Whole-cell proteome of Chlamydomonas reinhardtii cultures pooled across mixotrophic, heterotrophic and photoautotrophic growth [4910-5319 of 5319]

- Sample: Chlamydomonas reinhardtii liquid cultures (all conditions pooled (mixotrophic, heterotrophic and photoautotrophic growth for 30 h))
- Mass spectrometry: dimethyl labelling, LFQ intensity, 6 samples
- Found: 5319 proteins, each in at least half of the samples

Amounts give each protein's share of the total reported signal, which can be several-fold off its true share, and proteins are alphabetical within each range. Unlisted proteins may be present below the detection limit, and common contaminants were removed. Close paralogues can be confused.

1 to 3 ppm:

| Gene name | Description |
| --- | --- |
| CHLRE_01g000250v5 | VTT domain-containing protein |
| CHLRE_01g000300v5 | AB hydrolase-1 domain-containing protein |
| CHLRE_01g001650v5 | Uncharacterized protein |
| CHLRE_01g002950v5 | Uncharacterized protein |
| CHLRE_01g007150v5 | B30.2/SPRY domain-containing protein |
| CHLRE_01g008500v5 | Uncharacterized protein |
| CHLRE_01g014850v5 | Defective in cullin neddylation protein |
| CHLRE_01g018000v5 | DNA-directed RNA polymerase subunit |
| CHLRE_01g019900v5 | Uncharacterized protein |
| CHLRE_01g022750v5 | Uncharacterized protein |
| CHLRE_01g026200v5 | Pentacotripeptide-repeat region of PRORP domain-containing protein |
| CHLRE_01g027900v5 | HVA22-like protein |
| CHLRE_01g029050v5 | CTLH domain-containing protein |
| CHLRE_01g033300v5 | Desiccation-related protein PCC13-62 |
| CHLRE_01g050050v5 | Protein arginine N-methyltransferase 2 |
| CHLRE_01g051950v5 | Peptidase A1 domain-containing protein |
| CHLRE_01g054100v5 | Uncharacterized protein |
| CHLRE_02g080400v5 | Uncharacterized protein |
| CHLRE_02g090451v5 | Uncharacterized protein |
| CHLRE_02g092650v5 | Uncharacterized protein |
| CHLRE_02g095750v5 | FAD-binding domain-containing protein |
| CHLRE_02g102100v5 | Methyltransferase domain-containing protein |
| CHLRE_02g107950v5 | Uncharacterized protein |
| CHLRE_02g109200v5 | Uncharacterized protein |
| CHLRE_02g113850v5 | hydroxymethylbilane synthase |
| CHLRE_02g116650v5 | PUB domain-containing protein |
| CHLRE_02g116950v5 | Histone deacetylase domain-containing protein |
| CHLRE_02g117000v5 | Guanylate cyclase domain-containing protein |
| CHLRE_02g140900v5 | Uncharacterized protein |
| CHLRE_02g141506v5 | Exportin-T |
| CHLRE_02g142350v5 | Ubiquitin-fold modifier-conjugating enzyme 1 |
| CHLRE_02g147500v5 | Uncharacterized protein |
| CHLRE_02g147800v5 | CRAL-TRIO domain-containing protein |
| CHLRE_03g144444v5 | Uncharacterized protein |
| CHLRE_03g144827v5 | GCK domain-containing protein |
| CHLRE_03g145587v5 | Thiol-disulphide oxidoreductase DCC |
| CHLRE_03g146667v5 | Uncharacterized protein |
| CHLRE_03g149500v5 | Programmed cell death protein 2 C-terminal domain-containing protein |
| CHLRE_03g153750v5 | SnoaL-like domain-containing protein |
| CHLRE_03g156350v5 | Uncharacterized protein |
| CHLRE_03g157800v5 | Uncharacterized protein |
| CHLRE_03g157950v5 | Uncharacterized protein |
| CHLRE_03g158200v5 | Histone deacetylase domain-containing protein |
| CHLRE_03g160800v5 | Uncharacterized protein |
| CHLRE_03g165950v5 | Uncharacterized protein |
| CHLRE_03g166650v5 | ATP-dependent RNA helicase |
| CHLRE_03g170550v5 | Sfi1 spindle body domain-containing protein |
| CHLRE_03g170750v5 | U3 small nucleolar ribonucleoprotein protein IMP3 |
| CHLRE_03g171300v5 | L-lactate oxidase |
| CHLRE_03g171500v5 | Uncharacterized protein |
| CHLRE_03g173200v5 | Sulfhydryl oxidase |
| CHLRE_03g178276v5 | Uncharacterized protein |
| CHLRE_03g178500v5 | Uncharacterized protein |
| CHLRE_03g180000v5 | Uncharacterized protein |
| CHLRE_03g190550v5 | Mediator of RNA polymerase II transcription subunit 14 |
| CHLRE_03g196100v5 | Uncharacterized protein |
| CHLRE_03g198150v5 | Uncharacterized protein |
| CHLRE_03g201664v5 | Uncharacterized protein |
| CHLRE_03g202250v5 | DNA polymerase delta subunit 3 |
| CHLRE_03g204300v5 | Protein kinase domain-containing protein |
| CHLRE_03g204750v5 | tRNA-splicing endonuclease subunit Sen54 N-terminal domain-containing protein |
| CHLRE_03g205000v5 | Uncharacterized protein |
| CHLRE_03g206850v5 | Uncharacterized protein |
| CHLRE_03g212753v5 | Uncharacterized protein |
| CHLRE_04g212650v5 | GPN-loop GTPase 3 |
| CHLRE_04g214100v5 | Sirohydrochlorin cobaltochelatase |
| CHLRE_04g224700v5 | Uncharacterized protein |
| CHLRE_04g225600v5 | Uncharacterized protein |
| CHLRE_04g229350v5 | [phosphatase 2A protein]-leucine-carboxy methyltransferase |
| CHLRE_04g231124v5 | Uncharacterized protein |
| CHLRE_05g231000v5 | Uncharacterized protein |
| CHLRE_05g232100v5 | Uncharacterized protein |
| CHLRE_05g235650v5 | Uncharacterized protein |
| CHLRE_05g237350v5 | Tudor domain-containing protein |
| CHLRE_05g238687v5 | Pherophorin domain-containing protein |
| CHLRE_05g241100v5 | Uncharacterized protein |
| CHLRE_05g241636v5 | BHLH domain-containing protein |
| CHLRE_06g251716v5 | Uncharacterized protein |
| CHLRE_06g257300v5 | Uncharacterized protein |
| CHLRE_06g258400v5 | Uncharacterized protein |
| CHLRE_06g262400v5 | Patatin |
| CHLRE_06g267000v5 | Formiminotransferase N-terminal subdomain domain-containing protein |
| CHLRE_06g271850v5 | ABC transporter domain-containing protein |
| CHLRE_06g276700v5 | N-carbamyl-L-amino acid amidohydrolase |
| CHLRE_06g278128v5 | Chromo domain-containing protein |
| CHLRE_06g278144v5 | PsbP C-terminal domain-containing protein |
| CHLRE_06g278181v5 | AP2/ERF domain-containing protein |
| CHLRE_06g284050v5 | YEATS domain-containing protein |
| CHLRE_06g286550v5 | Bax inhibitor-1/YccA family protein |
| CHLRE_06g287500v5 | Uncharacterized protein |
| CHLRE_06g297300v5 | Uncharacterized protein |
| CHLRE_06g301450v5 | Uncharacterized protein |
| CHLRE_06g305650v5 | Rieske domain-containing protein |
| CHLRE_07g312350v5 | DNA primase |
| CHLRE_07g313500v5 | Uncharacterized protein |
| CHLRE_07g319400v5 | Tryptophan synthase beta chain-like PALP domain-containing protein |
| CHLRE_07g323450v5 | Uncharacterized protein |
| CHLRE_07g325730v5 | Uncharacterized protein |
| CHLRE_07g326300v5 | Uncharacterized protein |
| CHLRE_07g326500v5 | VASt domain-containing protein |
| CHLRE_07g329900v5 | histidine kinase |
| CHLRE_07g330500v5 | Uncharacterized protein |
| CHLRE_07g331050v5 | Bromo domain-containing protein |
| CHLRE_07g346150v5 | Uncharacterized protein |
| CHLRE_08g359650v5 | Uncharacterized protein |
| CHLRE_09g386740v5 | Uncharacterized protein |
| CHLRE_09g386744v5 | Nucleotide-diphospho-sugar transferase domain-containing protein |
| CHLRE_09g390350v5 | Protein-tyrosine sulfotransferase |
| CHLRE_09g391100v5 | Uncharacterized protein |
| CHLRE_09g395100v5 | Uncharacterized protein |
| CHLRE_09g397031v5 | Cytochrome P450, CYP711 clan |
| CHLRE_09g399326v5 | Mitochondrial carrier protein |
| CHLRE_09g399738v5 | Uncharacterized protein |
| CHLRE_09g400812v5 | TATA element modulatory factor 1 TATA binding domain-containing protein |
| CHLRE_09g401022v5 | UDP-glucose 4-epimerase |
| CHLRE_09g401293v5 | STAS domain-containing protein |
| CHLRE_09g401589v5 | phytol kinase |
| CHLRE_09g411800v5 | Uncharacterized protein |
| CHLRE_09g415900v5 | Sugar phosphate transporter domain-containing protein |
| CHLRE_09g416950v5 | MAP kinase phosphatase 1 |
| CHLRE_10g419500v5 | Uncharacterized protein |
| CHLRE_10g422201v5 | HMA domain-containing protein |
| CHLRE_10g425200v5 | Prenylcysteine lyase domain-containing protein |
| CHLRE_10g434300v5 | methylated diphthine methylhydrolase |
| CHLRE_10g442150v5 | Uncharacterized protein |
| CHLRE_10g443801v5 | ORC1/DEAH AAA+ ATPase domain-containing protein |
| CHLRE_10g446250v5 | Peroxisomal ATPase PEX6 |
| CHLRE_10g448000v5 | Uncharacterized protein |
| CHLRE_10g453750v5 | Uncharacterized protein |
| CHLRE_10g466000v5 | Cytochrome c oxidase assembly factor 6 |
| CHLRE_11g467553v5 | Tr-type G domain-containing protein |
| CHLRE_11g467574v5 | CTLH domain-containing protein |
| CHLRE_11g467607v5 | Protein kinase domain-containing protein |
| CHLRE_11g467708v5 | Uncharacterized protein |
| CHLRE_11g469600v5 | histone deacetylase |
| CHLRE_11g475950v5 | [histone H3]-lysine(4) N-trimethyltransferase |
| CHLRE_11g479700v5 | MIP18 family-like domain-containing protein |
| CHLRE_11g480200v5 | Uncharacterized protein |
| CHLRE_12g485600v5 | Protein kinase domain-containing protein |
| CHLRE_12g486050v5 | Uncharacterized protein |
| CHLRE_12g488000v5 | Uncharacterized protein |
| CHLRE_12g489950v5 | Uncharacterized protein |
| CHLRE_12g490050v5 | Sugar phosphate transporter domain-containing protein |
| CHLRE_12g491450v5 | Uncharacterized protein |
| CHLRE_12g492200v5 | PHD-type domain-containing protein |
| CHLRE_12g495600v5 | Uncharacterized protein |
| CHLRE_12g497652v5 | Cinnamoyl-CoA reductase |
| CHLRE_12g499850v5 | non-specific serine/threonine protein kinase |
| CHLRE_12g502800v5 | BING4 C-terminal domain-containing protein |
| CHLRE_12g505700v5 | Uncharacterized protein |
| CHLRE_12g509850v5 | Uncharacterized protein |
| CHLRE_12g512700v5 | TFIIE beta domain-containing protein |
| CHLRE_12g517350v5 | Zinc finger LSD1-type domain-containing protein |
| CHLRE_12g521200v5 | Replication factor C subunit 1 |
| CHLRE_12g521250v5 | Protein phosphatase methylesterase 1 |
| CHLRE_12g527000v5 | Uncharacterized protein |
| CHLRE_12g530050v5 | Inositol polyphosphate-related phosphatase domain-containing protein |
| CHLRE_12g532600v5 | Rab-GAP TBC domain-containing protein |
| CHLRE_12g537250v5 | Plastocyanin-like domain-containing protein |
| CHLRE_12g539750v5 | DEK-C domain-containing protein |
| CHLRE_12g543052v5 | FAD-binding domain-containing protein |
| CHLRE_12g544752v5 | Uncharacterized protein |
| CHLRE_12g551000v5 | Uncharacterized protein |
| CHLRE_12g551500v5 | J domain-containing protein |
| CHLRE_12g553750v5 | RRM domain-containing protein |
| CHLRE_12g558000v5 | Uncharacterized protein |
| CHLRE_12g561350v5 | MYND-type domain-containing protein |
| CHLRE_13g563950v5 | Uncharacterized protein |
| CHLRE_13g566300v5 | Uncharacterized protein |
| CHLRE_13g568850v5 | Iron-sulfur cluster assembly protein |
| CHLRE_13g573050v5 | U3 small nucleolar RNA-associated protein 11 |
| CHLRE_13g575950v5 | Protein HIRA |
| CHLRE_13g578012v5 | Methyltransferase small domain-containing protein |
| CHLRE_13g578600v5 | Uncharacterized protein |
| CHLRE_13g580700v5 | Peptidase M20 dimerisation domain-containing protein |
| CHLRE_13g589350v5 | VWFA domain-containing protein |
| CHLRE_13g590400v5 | Fibronectin type-III domain-containing protein |
| CHLRE_13g602300v5 | NOL1/NOP2/Sun domain family member 4 |
| CHLRE_13g604300v5 | Uncharacterized protein |
| CHLRE_13g604800v5 | Uncharacterized protein |
| CHLRE_14g611450v5 | Plastid lipid-associated protein/fibrillin conserved domain-containing protein |
| CHLRE_14g618450v5 | Peroxin-3 |
| CHLRE_14g626350v5 | Uncharacterized protein |
| CHLRE_14g630823v5 | Uncharacterized protein |
| CHLRE_14g631250v5 | Uncharacterized protein |
| CHLRE_15g635700v5 | Protein kinase domain-containing protein |
| CHLRE_15g638650v5 | RAP domain-containing protein |
| CHLRE_15g639800v5 | RAP domain-containing protein |
| CHLRE_15g640150v5 | Uncharacterized protein |
| CHLRE_15g640850v5 | Uncharacterized protein |
| CHLRE_15g641800v5 | Ras-related protein Rab-1 |
| CHLRE_15g643028v5 | Uncharacterized protein |
| CHLRE_16g648250v5 | Uncharacterized protein |
| CHLRE_16g650750v5 | EF-hand domain-containing protein |
| CHLRE_16g653050v5 | tRNA/rRNA methyltransferase SpoU type domain-containing protein |
| CHLRE_16g656050v5 | Uncharacterized protein |
| CHLRE_16g658000v5 | CobW/HypB/UreG nucleotide-binding domain-containing protein |
| CHLRE_16g660850v5 | Uncharacterized protein |
| CHLRE_16g661250v5 | Uncharacterized protein |
| CHLRE_16g662000v5 | ATP-dependent RNA helicase |
| CHLRE_16g667950v5 | Cupin type-2 domain-containing protein |
| CHLRE_16g670950v5 | Cytochrome c-553 |
| CHLRE_16g671050v5 | phytol kinase |
| CHLRE_16g674650v5 | Isochorismatase-like domain-containing protein |
| CHLRE_16g675300v5 | Major facilitator superfamily (MFS) profile domain-containing protein |
| CHLRE_16g675973v5 | Uncharacterized protein |
| CHLRE_16g676050v5 | Actin-related protein 3 |
| CHLRE_16g676402v5 | Uncharacterized protein |
| CHLRE_16g676500v5 | Peptidase S9 prolyl oligopeptidase catalytic domain-containing protein |
| CHLRE_16g677250v5 | Thioesterase domain-containing protein |
| CHLRE_16g682587v5 | COX assembly mitochondrial protein |
| CHLRE_16g683250v5 | Golgi apparatus membrane protein TVP23 |
| CHLRE_16g685165v5 | Uncharacterized protein |
| CHLRE_16g690250v5 | tRNA pseudouridine(55) synthase |
| CHLRE_16g694950v5 | Protein kinase domain-containing protein |
| CHLRE_17g696300v5 | RING-type E3 ubiquitin transferase |
| CHLRE_17g708100v5 | Hypoxanthine phosphoribosyltransferase |
| CHLRE_17g709500v5 | Protein kinase domain-containing protein |
| CHLRE_17g709550v5 | Jumonji domain-containing protein |
| CHLRE_17g718050v5 | Uncharacterized protein |
| CHLRE_17g718250v5 | RmlD-like substrate binding domain-containing protein |
| CHLRE_17g720350v5 | Uncharacterized protein |
| CHLRE_17g722200v5 | Large ribosomal subunit protein uL11m |
| CHLRE_17g724600v5 | Rieske domain-containing protein |
| CHLRE_17g725050v5 | Ubiquitin-like domain-containing protein |
| CHLRE_17g726200v5 | Uncharacterized protein |
| CHLRE_17g726500v5 | Uncharacterized protein |
| CHLRE_17g733650v5 | Aminotransferase class I/classII large domain-containing protein |
| CHLRE_17g734961v5 | NFACT RNA-binding domain-containing protein |
| CHLRE_17g735850v5 | OCEL domain-containing protein |
| CHLRE_17g742600v5 | F-box domain-containing protein |
| CHLRE_17g744997v5 | Uncharacterized protein |
| CHLRE_17g745547v5 | Pre-mRNA polyadenylation factor Fip1 domain-containing protein |
| CHLRE_18g749697v5 | Fucosyltransferase |
| Cre03.g200431.t1.1 |  |
| Cre06.g255450.t1.1 |  |
| Cre10.g435500.t1.1 |  |
| Cre10.g452900.t1.2 |  |
| ND2 | NADH-ubiquinone oxidoreductase chain 2 |

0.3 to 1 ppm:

| Gene name | Description |
| --- | --- |
| CHLRE_01g001501v5 | Uncharacterized protein |
| CHLRE_01g001800v5 | non-specific serine/threonine protein kinase |
| CHLRE_01g008000v5 | K Homology domain-containing protein |
| CHLRE_01g010864v5 | Prokaryotic-type class I peptide chain release factors domain-containing protein |
| CHLRE_01g013050v5 | F-box domain-containing protein |
| CHLRE_01g015200v5 | Phosphodiesterase |
| CHLRE_01g016450v5 | SET domain-containing protein |
| CHLRE_01g023250v5 | SGNH hydrolase-type esterase domain-containing protein |
| CHLRE_01g037150v5 | CBS domain-containing protein |
| CHLRE_01g038000v5 | non-specific serine/threonine protein kinase |
| CHLRE_02g081350v5 | nicotinamidase |
| CHLRE_02g091200v5 | homogentisate 1,2-dioxygenase |
| CHLRE_02g097050v5 | Glycosyltransferase family 92 protein |
| CHLRE_02g097450v5 | 7,8-dihydroneopterin aldolase |
| CHLRE_02g100250v5 | t-SNARE coiled-coil homology domain-containing protein |
| CHLRE_02g100750v5 | Elongator complex protein 5 |
| CHLRE_02g103600v5 | Uncharacterized protein |
| CHLRE_02g105450v5 | Uncharacterized protein |
| CHLRE_02g105550v5 | Tubulin/FtsZ GTPase domain-containing protein |
| CHLRE_02g106700v5 | RAP domain-containing protein |
| CHLRE_02g108800v5 | J domain-containing protein |
| CHLRE_02g142000v5 | SUMO-conjugating enzyme UBC9 |
| CHLRE_02g144700v5 | Phosphate transporter |
| CHLRE_03g144867v5 | CTLH domain-containing protein |
| CHLRE_03g151450v5 | Fe2OG dioxygenase domain-containing protein |
| CHLRE_03g154700v5 | Damage-control phosphatase ARMT1-like metal-binding domain-containing protein |
| CHLRE_03g157564v5 | Uncharacterized protein |
| CHLRE_03g160100v5 | Serine aminopeptidase S33 domain-containing protein |
| CHLRE_03g161000v5 | Adenosine deaminase domain-containing protein |
| CHLRE_03g162050v5 | Histone deacetylase domain-containing protein |
| CHLRE_03g167400v5 | Uncharacterized protein |
| CHLRE_03g171250v5 | Uncharacterized protein |
| CHLRE_03g184400v5 | Nudix hydrolase domain-containing protein |
| CHLRE_03g192000v5 | Uncharacterized protein |
| CHLRE_03g198000v5 | PPM-type phosphatase domain-containing protein |
| CHLRE_03g199400v5 | Origin recognition complex subunit 2 |
| CHLRE_03g205350v5 | 3'-5' exonuclease domain-containing protein |
| CHLRE_04g220633v5 | Uncharacterized protein |
| CHLRE_04g222950v5 | Surfeit locus 2 |
| CHLRE_04g223150v5 | RAP domain-containing protein |
| CHLRE_04g224600v5 | BHLH domain-containing protein |
| CHLRE_04g226200v5 | non-specific serine/threonine protein kinase |
| CHLRE_04g232402v5 | Uncharacterized protein |
| CHLRE_04g233102v5 | Uncharacterized protein |
| CHLRE_05g232004v5 | DRBM domain-containing protein |
| CHLRE_05g234647v5 | HD/PDEase domain-containing protein |
| CHLRE_05g235750v5 | DNA mismatch repair protein |
| CHLRE_05g238150v5 | Uncharacterized protein |
| CHLRE_05g248550v5 | Uncharacterized protein |
| CHLRE_05g248700v5 | Nuclease associated modular domain-containing protein |
| CHLRE_06g267900v5 | PRA1 family protein |
| CHLRE_06g270700v5 | PWWP domain-containing protein |
| CHLRE_06g272000v5 | Vacuole membrane protein |
| CHLRE_06g278127v5 | Uncharacterized protein |
| CHLRE_06g286500v5 | Uncharacterized protein |
| CHLRE_06g296200v5 | Protein kinase domain-containing protein |
| CHLRE_06g309350v5 | Uncharacterized protein |
| CHLRE_07g312050v5 | FAD dependent oxidoreductase domain-containing protein |
| CHLRE_07g314800v5 | EF-hand domain-containing protein |
| CHLRE_07g317100v5 | Uncharacterized protein |
| CHLRE_07g318702v5 | DDB1- and CUL4-associated factor 13 |
| CHLRE_07g318950v5 | C2 domain-containing protein |
| CHLRE_07g324400v5 | Uncharacterized protein |
| CHLRE_07g325715v5 | VLRF1 domain-containing protein |
| CHLRE_07g325723v5 | adenylate kinase |
| CHLRE_07g331000v5 | Proteasome inhibitor PI31 subunit |
| CHLRE_07g334350v5 | Aminoglycoside phosphotransferase domain-containing protein |
| CHLRE_07g334750v5 | PPM-type phosphatase domain-containing protein |
| CHLRE_07g340100v5 | CW-type domain-containing protein |
| CHLRE_07g342050v5 | Uncharacterized protein |
| CHLRE_07g342850v5 | ODAD1 central coiled coil region domain-containing protein |
| CHLRE_07g345050v5 | SBP-type domain-containing protein |
| CHLRE_07g345350v5 | Uncharacterized protein |
| CHLRE_07g350750v5 | Ubiquinol oxidase |
| CHLRE_08g358200v5 | Protein kinase domain-containing protein |
| CHLRE_08g358559v5 | Uncharacterized protein |
| CHLRE_08g361500v5 | Uncharacterized protein |
| CHLRE_08g369150v5 | ABC1 atypical kinase-like domain-containing protein |
| CHLRE_08g370550v5 | FAD-binding PCMH-type domain-containing protein |
| CHLRE_08g374050v5 | DNA polymerase delta small subunit |
| CHLRE_08g379500v5 | Protein kinase domain-containing protein |
| CHLRE_08g379550v5 | Major facilitator superfamily (MFS) profile domain-containing protein |
| CHLRE_08g381650v5 | Uncharacterized protein |
| CHLRE_08g385700v5 | Gamma-soluble NSF attachment protein |
| CHLRE_09g386167v5 | Methyltransferase domain-containing protein |
| CHLRE_09g387949v5 | Uncharacterized protein |
| CHLRE_09g388541v5 | Uncharacterized protein |
| CHLRE_09g388689v5 | Protein kinase domain-containing protein |
| CHLRE_09g389949v5 | Protein tyrosine phosphatase |
| CHLRE_09g393321v5 | Sulfotransferase |
| CHLRE_09g394700v5 | SAP domain-containing protein |
| CHLRE_09g397300v5 | Lon N-terminal domain-containing protein |
| CHLRE_09g397734v5 | Uncharacterized protein |
| CHLRE_09g399402v5 | Cytochrome P450 |
| CHLRE_09g399439v5 | RING-type domain-containing protein |
| CHLRE_09g403293v5 | 5-formyltetrahydrofolate cyclo-ligase |
| CHLRE_09g410500v5 | Poly(A) RNA polymerase mitochondrial-like central palm domain-containing protein |
| CHLRE_09g412350v5 | Fe2OG dioxygenase domain-containing protein |
| CHLRE_10g420537v5 | Uncharacterized protein |
| CHLRE_10g438250v5 | Uncharacterized protein |
| CHLRE_10g447800v5 | TROVE domain-containing protein |
| CHLRE_10g449350v5 | peptidyl-tRNA hydrolase |
| CHLRE_10g455950v5 | NAD(P)H dehydrogenase (quinone) |
| CHLRE_10g457000v5 | Peptidylprolyl isomerase |
| CHLRE_10g460532v5 | Anaphase-promoting complex subunit 2 |
| CHLRE_10g464950v5 | General transcription factor 3C polypeptide 3 |
| CHLRE_10g467100v5 | H/ACA ribonucleoprotein complex non-core subunit NAF1 |
| CHLRE_11g467616v5 | Intraflagellar transport protein 56 |
| CHLRE_11g467687v5 | NmrA-like domain-containing protein |
| CHLRE_11g468400v5 | Uncharacterized protein |
| CHLRE_11g477000v5 | non-specific serine/threonine protein kinase |
| CHLRE_12g489300v5 | EGF-like domain-containing protein |
| CHLRE_12g508300v5 | Uncharacterized protein |
| CHLRE_12g509300v5 | Uncharacterized protein |
| CHLRE_12g510250v5 | DUF202 domain-containing protein |
| CHLRE_12g510750v5 | Uncharacterized protein |
| CHLRE_12g511650v5 | J domain-containing protein |
| CHLRE_12g529800v5 | Flagellar associated protein |
| CHLRE_12g532000v5 | Uncharacterized protein |
| CHLRE_12g541750v5 | Amine oxidase domain-containing protein |
| CHLRE_12g554528v5 | Pentacotripeptide-repeat region of PRORP domain-containing protein |
| CHLRE_13g562475v5 | Uncharacterized protein |
| CHLRE_13g564550v5 | DNA-directed RNA polymerase III subunit RPC9 |
| CHLRE_13g568750v5 | CUE domain-containing protein |
| CHLRE_13g571800v5 | Protein ENHANCED DISEASE RESISTANCE 2 C-terminal domain-containing protein |
| CHLRE_13g573550v5 | Uncharacterized protein |
| CHLRE_13g578900v5 | Haloacid dehalogenase-like hydrolase |
| CHLRE_13g580550v5 | Uncharacterized protein |
| CHLRE_13g587000v5 | Uncharacterized protein |
| CHLRE_13g602750v5 | AP2/ERF domain-containing protein |
| CHLRE_13g607100v5 | Guanylate cyclase domain-containing protein |
| CHLRE_14g610900v5 | Uncharacterized protein |
| CHLRE_14g624900v5 | Uncharacterized protein |
| CHLRE_15g639500v5 | Uncharacterized protein |
| CHLRE_15g639650v5 | RAP domain-containing protein |
| CHLRE_16g648850v5 | Uncharacterized protein |
| CHLRE_16g651350v5 | Ubiquitin-like domain-containing protein |
| CHLRE_16g660024v5 | KANL3/Tex30 alpha/beta hydrolase-like domain-containing protein |
| CHLRE_16g662750v5 | Globin |
| CHLRE_16g666334v5 | galactinol--sucrose galactosyltransferase |
| CHLRE_16g666400v5 | Uncharacterized protein |
| CHLRE_16g687500v5 | Uncharacterized protein |
| CHLRE_16g687550v5 | ABC transporter domain-containing protein |
| CHLRE_17g702250v5 | Uncharacterized protein |
| CHLRE_17g705100v5 | Uncharacterized protein |
| CHLRE_17g706400v5 | Uncharacterized protein |
| CHLRE_17g712850v5 | Thioredoxin domain-containing protein |
| CHLRE_17g713800v5 | Plastid lipid-associated protein/fibrillin conserved domain-containing protein |
| CHLRE_17g721650v5 | MEKHLA domain-containing protein |
| CHLRE_17g723200v5 | Uncharacterized protein |
| CHLRE_17g727650v5 | Uncharacterized protein |
| CHLRE_17g731700v5 | Flavin-containing monooxygenase |
| CHLRE_17g734564v5 | RNA-editing substrate-binding complex 8 protein HEAT repeats domain-containing protein |
| CHLRE_17g741300v5 | Uncharacterized protein |
| CHLRE_17g747347v5 | G domain-containing protein |
| CHLRE_19g750097v5 | Uncharacterized protein |
| Cre02.g096300.t2.1 |  |
| Cre03.g192050.t1.1 |  |
| Cre09.g387150.t1.2 |  |
| Cre10.g466750.t2.1 |  |

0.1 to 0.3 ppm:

| Symbol | Description |
| --- | --- |
| CHLRE_01g017200v5 | peptidylprolyl isomerase |
| CHLRE_03g152500v5 | SET domain-containing protein |
| CHLRE_06g304850v5 | MINDY deubiquitinase domain-containing protein |
| CHLRE_07g328600v5 | Uncharacterized protein |
| CHLRE_07g331850v5 | Uncharacterized protein |
| CHLRE_08g367250v5 | Uncharacterized protein |
| CHLRE_08g376000v5 | Uncharacterized protein |
| CHLRE_10g436850v5 | Uncharacterized protein |
| CHLRE_11g467741v5 | Uncharacterized protein |
| CHLRE_12g547750v5 | O-phosphoseryl-tRNA(Sec) selenium transferase |
| CHLRE_16g683650v5 | Protein kinase domain-containing protein |